Title: Homo sapiens IGKV3D-15 Immunoglobulin kappa variable 3D-15 [A0A087WSY6]

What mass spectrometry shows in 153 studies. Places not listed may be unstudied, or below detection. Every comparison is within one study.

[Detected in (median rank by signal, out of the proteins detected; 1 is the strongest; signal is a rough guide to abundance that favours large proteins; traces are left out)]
• follicular fluid  #97 of 980 (1 study)
• meninges  #180 of 3100 (1 study)
• tear fluid  #170 of 2400 (7 studies, 86 to 1700)
• drain fluid  #140 of 1500 (1 study)
• amniotic fluid  #170 of 1700 (2 studies, 170 to 180)
• urine  #240 of 2000 (5 studies, 100 to 390)
• feces  #140 of 610 (1 study)
• gingival crevicular fluid (Homo sapiens with microbial community)  #300 of 2500 (1 study)
• vitreous humor  #140 of 550 (2 studies, 110 to 170)
• cerebrospinal fluid  #200 of 1100 (8 studies, middle half 170 to 300)
• blood plasma  #120 of 350 (47 studies, middle half 94 to 150)
• blood serum  #120 of 340 (18 studies, middle half 100 to 140)
• aortic valve  #400 of 3800 (1 study)
• carotid atherosclerotic plaque  #460 of 4400 (1 study)
• trigeminal ganglion  #350 of 2300 (1 study)
• synovial fluid  #160 of 490 (1 study)
• bronchoalveolar lavage fluid  #350 of 1900 (4 studies, 110 to 690)
• aqueous humor  #250 of 780 (5 studies, 170 to 340)
• saliva  #260 of 790 (5 studies, 71 to 500)
• bile  #440 of 2000 (2 studies, 260 to 620)
• wound fluid  #300 of 750 (1 study)
• skull bone marrow  #780 of 4300 (1 study)
• gingival crevicular fluid  #360 of 880 (1 study)
• thrombus  #590 of 2300 (1 study)
• stool  #260 of 370 (1 study)
• sonicate fluid  #850 of 2700 (1 study)
• skull  #1100 of 4200 (2 studies, 87 to 2200)
• uterine fluid  #920 of 2400 (1 study)
• feces (microbial community with Homo sapiens)  #760 of 1600 (1 study)
• vertebra bone marrow  #1400 of 5400 (1 study)
• liver metastasis  #1700 of 7000 (1 study)
• oral squamous cell carcinoma  #1500 of 4600 (1 study)
• subcutaneous adipose tissue  #1300 of 2200 (1 study)
• thoracic aorta  #2200 of 6800 (1 study)
• fibroblastic foci  #1400 of 2700 (1 study)
• melanoma  #2200 of 6100 (2 studies, 1000 to 3300)
• colorectal tumor  #2600 of 8000 (2 studies, 2200 to 3100)
• skeletal muscle  #1800 of 3500 (2 studies, 1600 to 2000)
• myocardium  #1600 of 2800 (1 study)
• visceral adipose tissue  #1500 of 2300 (1 study)
• ovarian tumor  #3000 of 8900 (1 study)
• pelvis  #2400 of 5400 (1 study)
• vertebra  #2400 of 5700 (1 study)
• skin  #2000 of 3500 (2 studies, 870 to 3100)
• left ventricle myocardium  #1800 of 2700 (1 study)
• heart  #2400 of 4300 (2 studies, 1800 to 3000)
• lung  #3700 of 8800 (3 studies, 2300 to 4100)
• liver  #3400 of 6600 (2 studies, 3200 to 3500)
• pelvis bone marrow  #3200 of 5500 (1 study)
• head and neck squamous cell carcinoma tumor  #4200 of 9200 (1 study)
• anterior lens capsule  #3400 of 5500 (1 study)

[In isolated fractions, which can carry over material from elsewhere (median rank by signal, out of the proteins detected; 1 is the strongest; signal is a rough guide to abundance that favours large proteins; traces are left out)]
• blood serum, extracellular vesicles  #80 of 580 (2 studies, 78 to 83)
• blood serum, extracellular vesicles (Homo sapiens with Mycobacterium tuberculosis)  #75 of 390 (1 study)
• blood plasma, extracellular vesicles  #110 of 810 (5 studies, 74 to 200)
• blood plasma, depleted of abundant proteins  #420 of 3500 (2 studies, 220 to 620)
• blood serum, depleted of abundant proteins  #190 of 730 (2 studies, 61 to 320)
• blood plasma, perchloric acid-soluble fraction  #200 of 660 (1 study)
• angular gyrus, sarkosyl-insoluble fraction  #1100 of 4000 (1 study)

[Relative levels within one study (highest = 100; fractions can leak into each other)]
• fractions of blood plasma: whole 100, extracellular vesicles 87, depleted of abundant proteins 1

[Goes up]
• serum from infants in a mother-infant cohort | 12 months of age vs 3 months of age | 1.7× (n=22)
• right ventricular myocardium of human hearts | HFrEF with right ventricular dysfunction vs non-failing donor hearts | 2.8× (n=10)
• urine of people in living kidney transplantation | recipients 4 weeks after transplantation vs donors before transplantation | 5.1× (n=23)
• urine of people in living kidney transplantation | recipients 1 year after transplantation vs donors before transplantation | 5.8× (n=4)
• tissue-engineered human veins | reconditioning with whole blood vs decellularized | 10× (n=15)

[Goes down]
• large extracellular vesicles isolated from blood plasma of healthy adults | 7 days storage vs immediate processing, citrate tube | 9× (n=3)

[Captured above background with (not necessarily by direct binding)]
• Strep-Tactin pull-downs from pooled human blood plasma | streptolysin O pull-down vs GFP alone, undiluted plasma | 4.3× (n=3, technical repeats)
• Strep-Tactin pull-downs from pooled human blood plasma | C5a peptidase pull-down vs GFP alone, undiluted plasma | 5.3× (n=3, technical repeats)
• Strep-Tactin pull-downs from pooled human blood plasma | streptolysin O pull-down vs GFP alone, plasma diluted to 50% | 4.3× (n=3, technical repeats)
• Strep-Tactin pull-downs from pooled human blood plasma | C5a peptidase pull-down vs GFP alone, plasma diluted to 50% | 3.4× (n=3, technical repeats)

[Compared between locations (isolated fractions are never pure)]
• Homo sapiens blood plasma | extracellular vesicles vs neat plasma | 3.7× higher (n=2, technical repeats)